Uncharacterized protein, isoform E (AAF47782) in Drosophila melanogaster

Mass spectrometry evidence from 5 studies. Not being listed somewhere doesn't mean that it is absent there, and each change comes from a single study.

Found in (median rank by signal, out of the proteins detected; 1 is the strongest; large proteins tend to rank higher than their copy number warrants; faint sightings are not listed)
prepupa; rank 2400 of 6900 (1 study)
larva; rank 2200 of 5100 (2 studies, 2000 to 2300)
testis; rank 3000 of 5700 (1 study)
head; rank 3000 of 5100 (2 studies, 2700 to 3300)

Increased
POLγ exonuclease-deficient mtDNA mutator vs tamas wild-type control, in whole third instar Drosophila melanogaster larvae: 1.6x (n=4)